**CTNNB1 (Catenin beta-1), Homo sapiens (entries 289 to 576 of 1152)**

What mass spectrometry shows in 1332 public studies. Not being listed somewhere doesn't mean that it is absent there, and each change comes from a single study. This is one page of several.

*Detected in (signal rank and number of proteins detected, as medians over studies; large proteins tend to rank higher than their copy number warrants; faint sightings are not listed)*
- synovial membrane | rank 830 of 7000 (1 study)
- skin organoid epidermis | rank 850 of 7100 (1 study)
- terminal ileum | rank 390 of 1500 (1 study)
- HT-29 cells | rank 850 of 7100 (6 studies, 410 to 1200)
- H9 embryonic stem cells | rank 680 of 4600 (1 study)
- Caco-2 cells | rank 710 of 4900 (6 studies, 390 to 2200)
- induced neurons | rank 780 of 5900 (5 studies, 450 to 1200)
- breast lobules | rank 300 of 900 (1 study)
- C-28/I2 cells | rank 630 of 3800 (1 study)
- KGN cells | rank 650 of 4100 (3 studies, 250 to 830)
- WPMY-1 cells | rank 560 of 3100 (1 study)
- iPSC-derived neural stem cells (Homo sapiens with Dengue virus) | rank 400 of 1500 (1 study)
- A549 cells (Homo sapiens with Human adenovirus C serotype 5) | rank 770 of 5600 (1 study)
- exocrine pancreas | rank 790 of 5800 (2 studies, 730 to 860)
- ERα-CALUX cells | rank 720 of 4700 (1 study)
- MKL-1 cells (Homo sapiens with Merkel cell polyomavirus) | rank 650 of 3900 (1 study)
- brainstem organoids | rank 580 of 3000 (1 study)
- EBC-1 cells | rank 740 of 5000 (2 studies, 520 to 960)
- retinal pigment epithelium | rank 890 of 7100 (1 study)
- MAST109 cells | rank 980 of 8700 (1 study)
- astrocytes | rank 660 of 4000 (3 studies, 270 to 1300)
- SCC13 cells | rank 690 of 4400 (1 study)
- SK-N-SH cells (Homo sapiens with Japanese encephalitis virus) | rank 600 of 3200 (1 study)
- Hs 578T cells | rank 790 of 5600 (2 studies, 340 to 1200)
- frontal lobe | rank 580 of 3000 (1 study)
- myocardium | rank 560 of 2800 (1 study)
- lung | rank 590 of 3100 (11 studies, middle half 470 to 780)
- C3A cells | rank 630 of 3400 (1 study)
- A549 cells (Homo sapiens with Influenza B virus) | rank 780 of 5300 (1 study)
- SW48 cells | rank 620 of 3400 (1 study)
- MCF10A cells | rank 720 of 4500 (10 studies, middle half 650 to 880)
- urothelial tumoroids | rank 660 of 3800 (1 study)
- ARPE-19 cells | rank 870 of 6600 (2 studies, 400 to 1300)
- alveoli | rank 400 of 1400 (1 study)
- endometrium | rank 680 of 4000 (1 study)
- SU-DIPGXIII cells | rank 550 of 2600 (1 study)
- exocrine pancreas parenchyma | rank 530 of 2500 (1 study)
- amnion | rank 500 of 2100 (1 study)
- limbal epithelial stem cells | rank 690 of 4100 (1 study)
- epidermis of skin equivalent | rank 650 of 3700 (1 study)
- MDA-MB-435 cells | rank 490 of 2000 (1 study)
- mitral valve | rank 590 of 3000 (1 study)
- mesenchymal stem cells | rank 750 of 4800 (4 studies, 540 to 2800)
- ileal surface epithelium | rank 350 of 1100 (1 study)
- cerebellum | rank 670 of 3700 (5 studies, 330 to 840)
- proximal colon | rank 430 of 1600 (1 study)
- temporal lobe | rank 670 of 3800 (1 study)
- neural progenitor cells | rank 690 of 4000 (6 studies, 140 to 1100)
- PC-3 cells | rank 840 of 5800 (10 studies, middle half 570 to 1100)
- T47D cells | rank 720 of 4300 (8 studies, middle half 440 to 780)
- ABC-1 cells | rank 640 of 3300 (1 study)
- ChiPS4 cells | rank 680 of 3900 (1 study)
- BT-474 cells | rank 840 of 5800 (4 studies, 470 to 1200)
- KM12SM cells | rank 900 of 6700 (1 study)
- air-liquid interface bronchial epithelial cultures (Homo sapiens with Rhinovirus C) | rank 480 of 1900 (1 study)
- SCC-25 cells | rank 630 of 3300 (1 study)
- 293T cells (Homo sapiens with Severe acute respiratory syndrome coronavirus 2) | rank 960 of 7600 (1 study)
- intestine | rank 540 of 2400 (2 studies, 190 to 890)
- Calu-3 cells (Homo sapiens with Severe acute respiratory syndrome coronavirus 2) | rank 960 of 7400 (4 studies, 860 to 2000)
- distal colon | rank 440 of 1600 (1 study)
- Hs 766T cells | rank 550 of 2400 (2 studies, 540 to 550)
- hepatocytes | rank 660 of 3500 (7 studies, 470 to 860)
- keratinocytes | rank 710 of 4100 (6 studies, 290 to 910)
- iPSC-derived midbrain dopaminergic neurons | rank 920 of 6800 (2 studies, 600 to 1200)
- testis | rank 850 of 5700 (1 study)
- rectal cancer | rank 710 of 4000 (1 study)
- LX-2 cells | rank 960 of 7300 (2 studies, 840 to 1100)
- SQ20B cells | rank 640 of 3200 (1 study)
- KM12C cells | rank 930 of 6800 (1 study)
- A549-hACE2 cells | rank 920 of 6700 (1 study)
- pancreatic cancer cell lines | rank 670 of 3500 (1 study)
- right atrium | rank 820 of 5200 (2 studies, 800 to 840)
- glioblastoma | rank 670 of 3400 (8 studies, middle half 600 to 760)
- H1975 cells | rank 620 of 3000 (1 study)
- PEO1 cells | rank 900 of 6300 (1 study)
- NCI-H1650 cells | rank 660 of 3300 (1 study)
- HEK293T cells (Homo sapiens with Human immunodeficiency virus 2) | rank 320 of 810 (1 study)
- HPDE cells | rank 580 of 2500 (1 study)
- telencephalic organoids | rank 880 of 5900 (1 study)
- DU145 cells | rank 910 of 6200 (2 studies, 870 to 940)
- choroid plexus organoids | rank 920 of 6300 (1 study)
- coronary artery endothelial cells | rank 720 of 3900 (4 studies, 310 to 1800)
- stem cell-derived cerebral organoids | rank 870 of 5600 (1 study)
- meningioma | rank 540 of 2100 (1 study)
- myoblasts | rank 600 of 2700 (2 studies, 560 to 650)
- HGEK-16 gingival keratinocytes | rank 650 of 3100 (1 study)
- A549-hACE2 cells (Homo sapiens with Severe acute respiratory syndrome coronavirus 2) | rank 960 of 6700 (1 study)
- liver metastasis | rank 980 of 7000 (1 study)
- GAMG cells | rank 980 of 7000 (2 studies, 830 to 1100)
- differentiated neurons | rank 660 of 3200 (1 study)
- Huh1 cells | rank 900 of 5900 (2 studies, 390 to 1400)
- kidney tubules | rank 830 of 5000 (1 study)
- IMR-90 cells | rank 1000 of 7500 (1 study)
- heart | rank 620 of 2800 (5 studies, 340 to 710)
- liver | rank 810 of 4700 (21 studies, middle half 680 to 1100)
- SK-N-SH cells (Homo sapiens with West Nile virus) | rank 670 of 3200 (1 study)
- skin fibroblasts | rank 760 of 4100 (9 studies, middle half 610 to 960)
- breast tumor | rank 720 of 3700 (8 studies, middle half 620 to 860)
- A431 cells | rank 940 of 6200 (4 studies, 200 to 1200)
- frontal cortex | rank 710 of 3500 (6 studies, 270 to 1200)
- iPSC-derived neural stem cells | rank 470 of 1500 (1 study)
- dermal lymphatic endothelial cells | rank 830 of 4600 (1 study)
- luminal progenitor cells | rank 930 of 5800 (1 study)
- occipital cortex | rank 750 of 3800 (1 study)
- kidney | rank 690 of 3200 (7 studies, 330 to 1400)
- HFF-1 cells (Homo sapiens with Human betaherpesvirus 5) | rank 870 of 5100 (1 study)
- SW1990 cells | rank 1000 of 7000 (1 study)
- JSQ-3 cells | rank 700 of 3300 (1 study)
- SCC61 cells | rank 710 of 3300 (1 study)
- IMR-32 cells | rank 690 of 3200 (1 study)
- anterior lens capsule | rank 910 of 5500 (1 study)
- vestibular schwannoma | rank 290 of 530 (1 study)
- trigeminal ganglion | rank 590 of 2300 (1 study)
- QH cells | rank 740 of 3500 (1 study)
- KCNR cells | rank 1200 of 8700 (1 study)
- low-grade serous ovarian cancer cells | rank 730 of 3400 (1 study)
- pericytes | rank 1000 of 6500 (1 study)
- RPE1 cells | rank 690 of 3000 (5 studies, 320 to 1200)
- head and neck squamous cell carcinoma tumor | rank 1200 of 9200 (1 study)
- brainstem | rank 790 of 4000 (1 study)
- coronary artery smooth muscle cells | rank 750 of 3600 (2 studies, 710 to 800)
- kidney organoids | rank 780 of 3800 (2 studies, 570 to 990)
- HGEK-16 gingival keratinocytes (Homo sapiens with Aggregatibacter aphrophilus) | rank 720 of 3300 (1 study)
- intrahepatic cholangiocarcinoma cell lines | rank 650 of 2700 (1 study)
- LPS141 cells | rank 1000 of 6600 (1 study)
- MO3.13 cells | rank 520 of 1700 (4 studies, 470 to 1100)
- medulla oblongata | rank 690 of 2900 (1 study)
- BT-20 cells | rank 990 of 6000 (2 studies, 640 to 1400)
- urinary bladder | rank 710 of 3100 (2 studies, 690 to 740)
- NT2-D1 cells | rank 890 of 4800 (1 study)
- CHME3 cells | rank 790 of 3800 (1 study)
- Ewing sarcoma xenograft tumors (Homo sapiens with Mus musculus) | rank 960 of 5600 (1 study)
- hTERT RPE-1 cells | rank 1100 of 7100 (3 studies, 920 to 1100)
- OKF6/TERT1 cells | rank 830 of 4100 (1 study)
- Huh7 cells (Homo sapiens with MERS coronavirus) | rank 1100 of 6900 (1 study)
- TT cells | rank 1200 of 8100 (1 study)
- PeTa cells | rank 790 of 3700 (1 study)
- HFF-1 cells | rank 890 of 4700 (4 studies, 550 to 1100)
- KM12L4a cells | rank 980 of 5600 (1 study)
- HGEK-16 gingival keratinocytes (Homo sapiens with Aggregatibacter aphrophilus with Aggregatibacter actinomycetemcomitans) | rank 760 of 3300 (1 study)
- LN-229 cells | rank 430 of 1100 (1 study)
- iPSC-derived skeletal muscle cells | rank 450 of 1200 (1 study)
- retina | rank 850 of 4100 (2 studies, 840 to 860)
- HepaRG cells | rank 630 of 2200 (3 studies, 620 to 1200)
- CFPAC-1 cells | rank 620 of 2200 (2 studies, 600 to 650)
- dental pulp stem cells | rank 880 of 4400 (1 study)
- WI-38 cells | rank 680 of 2500 (1 study)
- RPTEC/TERT1 cells | rank 780 of 3300 (2 studies, 740 to 820)
- 3D bone model | rank 780 of 3300 (1 study)
- liver spheroids | rank 820 of 3700 (2 studies, 720 to 920)
- iPSC-derived podocytes | rank 790 of 3400 (1 study)
- parietal cortex | rank 820 of 3700 (1 study)
- CuFi-5 cells | rank 820 of 3700 (1 study)
- iPSC-derived neural stem cells (Homo sapiens with Zika virus) | rank 530 of 1500 (1 study)
- pheochromocytoma cells | rank 820 of 3600 (1 study)
- left atrium | rank 990 of 5300 (1 study)
- motor cortex | rank 760 of 3000 (1 study)
- pluripotent stem cells | rank 1000 of 5600 (1 study)
- MDA-MB-231-LM2 cells | rank 1000 of 5600 (1 study)
- NT2 cells | rank 1100 of 6100 (2 studies, 790 to 1400)
- OVCAR-8 cells | rank 1100 of 6000 (3 studies, 720 to 1400)
- iPSC-derived neurons | rank 1200 of 6800 (6 studies, 150 to 1500)
- low-grade serous ovarian carcinoma cell lines | rank 1000 of 5500 (1 study)
- HUVEC-CS cells | rank 1100 of 5900 (1 study)
- dermal fibroblasts | rank 1000 of 5300 (10 studies, middle half 660 to 1700)
- Huh7 cells (Homo sapiens with Dengue virus) | rank 610 of 1800 (1 study)
- paraganglioma | rank 840 of 3500 (1 study)
- DKFZ-BT66 cells | rank 1100 of 5700 (1 study)
- thoracic aorta | rank 1200 of 6800 (1 study)
- AC16 cells (Homo sapiens with Severe acute respiratory syndrome coronavirus 2) | rank 950 of 4400 (1 study)
- HFE cells | rank 590 of 1700 (1 study)
- pericytes (Homo sapiens with Human immunodeficiency virus 1 with Severe acute respiratory syndrome coronavirus 2) | rank 1200 of 6500 (1 study)
- HAP1 cells | rank 1200 of 7100 (11 studies, middle half 910 to 1800)
- WM-266-4 cells | rank 720 of 2500 (1 study)
- podocytes | rank 760 of 2700 (2 studies, 680 to 840)
- NCH82 cells | rank 750 of 2600 (1 study)
- HaCaT cells | rank 730 of 2500 (9 studies, middle half 650 to 820)
- trophectoderm stem cells | rank 810 of 3000 (1 study)
- Expi293F cells | rank 860 of 3400 (1 study)
- trophectoderm-like cells | rank 1400 of 8600 (1 study)
- HEK293T cells (Homo sapiens with Human immunodeficiency virus 1) | rank 440 of 880 (1 study)
- breast cell lines | rank 720 of 2300 (1 study)
- SUM159PT cells | rank 1100 of 5600 (6 studies, 640 to 2500)
- H1792 cells | rank 810 of 2900 (1 study)
- HEK293T cells (Homo sapiens with Severe acute respiratory syndrome coronavirus 2) | rank 1100 of 5200 (1 study)
- diffuse intrinsic pontine glioma cells | rank 880 of 3300 (1 study)
- olfactory mucosa | rank 880 of 3300 (1 study)
- T24 cells | rank 1200 of 5700 (3 studies, 980 to 1700)
- substantia nigra | rank 870 of 3200 (4 studies, 400 to 930)
- HaCaT cells (Homo sapiens with Human alphaherpesvirus 1) | rank 1200 of 5800 (1 study)
- prostate tumor xenograft | rank 590 of 1500 (1 study)
- tear fluid | rank 870 of 3200 (2 studies, 370 to 1400)
- pericytes (Homo sapiens with Severe acute respiratory syndrome coronavirus 2) | rank 1200 of 6500 (1 study)
- OMM2.3 cells | rank 880 of 3300 (1 study)
- colon cancer cells | rank 1200 of 6100 (1 study)
- CaOV3 cells | rank 1100 of 5000 (1 study)
- lung alveoli | rank 630 of 1700 (1 study)
- tubulointerstitium | rank 550 of 1300 (1 study)
- A549 cells (Homo sapiens with Influenza A virus) | rank 1300 of 7100 (4 studies, 980 to 1800)
- cultured breast cell line | rank 1300 of 6900 (1 study)
- meninges | rank 820 of 2800 (2 studies, 590 to 1000)
- bronchoalveolar lavage fluid | rank 670 of 1800 (1 study)
- spinal cord | rank 450 of 820 (1 study)
- gingival epithelial cells | rank 530 of 1100 (1 study)
- bone marrow mesenchymal progenitor cells | rank 920 of 3500 (1 study)
- SGBS preadipocytes | rank 800 of 2600 (1 study)
- DAOY cells | rank 1200 of 5900 (2 studies, 970 to 1500)
- subplate | rank 460 of 830 (1 study)
- hCMEC/D3 cells | rank 1200 of 5500 (2 studies, 910 to 1400)
- U2OS cells | rank 1100 of 4800 (20 studies, middle half 690 to 1300)
- 786-O cells | rank 690 of 1900 (2 studies, 680 to 710)
- glomeruli | rank 990 of 3800 (2 studies, 680 to 1300)
- SH-SY5Y cells | rank 1400 of 7100 (15 studies, middle half 960 to 1400)
- lymph node | rank 720 of 2000 (1 study)
- cortical neurons | rank 750 of 2200 (1 study)
- thyroid | rank 710 of 1900 (3 studies, 380 to 1000)
- SK-N-BE(2) cells (Homo sapiens with Human alphaherpesvirus 3) | rank 1200 of 5600 (1 study)
- Calu-3 cells | rank 1400 of 7400 (2 studies, 760 to 2000)
- cholangiocytes | rank 1400 of 7500 (1 study)
- A549 cells | rank 1300 of 6200 (28 studies, middle half 900 to 1700)
- A375 cells | rank 1200 of 5800 (13 studies, middle half 1100 to 1700)
- Huh7 cells (Homo sapiens with Poliovirus) | rank 690 of 1800 (1 study)
- gastric tumor tissue | rank 630 of 1500 (1 study)
- mammary gland | rank 500 of 950 (1 study)
- MCF-7 cells | rank 1100 of 4600 (31 studies, middle half 820 to 1400)
- amygdala | rank 680 of 1700 (1 study)
- LM2 cells | rank 1400 of 7400 (1 study)
- HCC38 cells | rank 510 of 960 (1 study)
- striatum | rank 480 of 840 (1 study)
- ovary | rank 990 of 3600 (2 studies, 840 to 1200)
- sperm | rank 1000 of 3600 (4 studies, 590 to 2600)
- breast | rank 860 of 2600 (5 studies, 420 to 1200)
- SK-MEL-28 cells | rank 1400 of 7000 (2 studies, 1300 to 1600)
- adrenal gland | rank 1300 of 6300 (3 studies, 1200 to 1900)
- KG-1a cells | rank 1300 of 6000 (1 study)
- PL45 cells | rank 850 of 2500 (1 study)
- HFFF-TERT fibroblasts (Homo sapiens with Human betaherpesvirus 5) | rank 1400 of 7000 (2 studies, 480 to 2400)
- visceral adipose tissue | rank 820 of 2300 (3 studies, 780 to 990)
- amniotic fluid cells | rank 900 of 2700 (1 study)
- MEL202 R625G-DEG cells | rank 1500 of 7900 (1 study)
- HSC-6 cells | rank 990 of 3200 (1 study)
- cerebellar white matter | rank 520 of 890 (1 study)
- HCC1937 cells | rank 1100 of 4100 (1 study)
- ECRF24 cells | rank 1000 of 3300 (1 study)
- RT-112 cells | rank 890 of 2600 (2 studies, 330 to 1400)
- HFF-1 cells (Homo sapiens with Monkeypox virus) | rank 970 of 3000 (1 study)
- Merkel cell carcinoma xenograft tumor (Homo sapiens with Mus musculus) | rank 1800 of 11000 (1 study)
- ACHN cells | rank 1000 of 3400 (1 study)
- Purkinje cells | rank 1000 of 3400 (1 study)
- MDA-MB-415 cells | rank 1100 of 4000 (1 study)
- 293T cells | rank 1300 of 5400 (2 studies, 980 to 1600)
- dorsal subventricular zone | rank 500 of 770 (1 study)
- MRC-5 cells | rank 890 of 2400 (2 studies, 470 to 1300)
- HK-2 cells | rank 1200 of 4600 (2 studies, 1100 to 1300)
- chorionic villi | rank 710 of 1500 (1 study)
- skin dermal-epidermal junction | rank 560 of 920 (1 study)
- skeletal muscle myotubes | rank 1100 of 3400 (2 studies, 410 to 1700)
- U-87 MG cells | rank 1600 of 7400 (3 studies, 870 to 2200)
- HMC3 cells | rank 1700 of 8100 (2 studies, 1300 to 2000)
- foreskin fibroblasts | rank 1000 of 3000 (3 studies, 840 to 1400)
- alveolar type 2 epithelial cells | rank 940 of 2600 (1 study)
- oral squamous cell carcinoma | rank 1300 of 4600 (1 study)
- SK-MEL-147 cells | rank 1700 of 8000 (1 study)
- OVSAHO cells | rank 1300 of 5000 (1 study)
- NBL-S cells | rank 1200 of 3900 (1 study)
- SK-N-BE(2) cells | rank 1500 of 6600 (2 studies, 1200 to 1800)
- sural nerve | rank 570 of 920 (1 study)
- medial ganglionic eminence | rank 520 of 760 (1 study)
- cardiac fibroblasts | rank 1100 of 3200 (2 studies, 690 to 1400)
- mammary xenograft tumor (Homo sapiens with Mus musculus) | rank 1700 of 8100 (1 study)
- skull bone marrow | rank 1200 of 4300 (1 study)
- primary hepatocytes | rank 1300 of 4900 (3 studies, 760 to 1400)
- fibroblastic foci | rank 850 of 2000 (2 studies, 810 to 890)
- HMEC-1 cells | rank 1100 of 3300 (1 study)
- myotubes | rank 960 of 2500 (3 studies, 690 to 1100)
- lateral ganglionic eminence | rank 530 of 770 (1 study)
- dentate gyrus | rank 1300 of 4900 (1 study)
- pancreatic tumor stroma | rank 840 of 1900 (1 study)
- duodenum | rank 740 of 1500 (1 study)
- PC-3 and PC-3M cells | rank 990 of 2600 (1 study)
- iPSC-derived cardiomyocyte differentiation culture | rank 1300 of 4400 (1 study)
- hepatocyte spheroids | rank 1100 of 3200 (3 studies, 920 to 1300)
- SK-N-SH cells (Homo sapiens with Severe acute respiratory syndrome coronavirus 2) | rank 1300 of 4600 (1 study)
- WaGa cells (Homo sapiens with Merkel cell polyomavirus) | rank 1300 of 4200 (1 study)
- Flp-In T-REx 293 cells | rank 1800 of 8300 (1 study)
- adrenal medulla | rank 960 of 2400 (1 study)
- naive pluripotent stem cells | rank 1300 of 4300 (1 study)
- SK-OV-3 cells | rank 1300 of 4400 (4 studies, 950 to 1500)